**Zmynd15 (Zinc finger, MYND domain containing 15 (Predicted), isoform CRA_a), Rattus norvegicus**

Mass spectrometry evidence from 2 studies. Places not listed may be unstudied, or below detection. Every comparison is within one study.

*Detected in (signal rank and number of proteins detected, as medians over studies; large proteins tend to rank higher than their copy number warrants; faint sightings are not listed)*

• testis | #2700 of 5600 (1 study)
• spermatids | #2600 of 4200 (1 study)
• spermatocytes | #3000 of 4300 (1 study)

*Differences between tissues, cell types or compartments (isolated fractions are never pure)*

• testis vs kidney — Rattus norvegicus — quantified only in testis (n=4)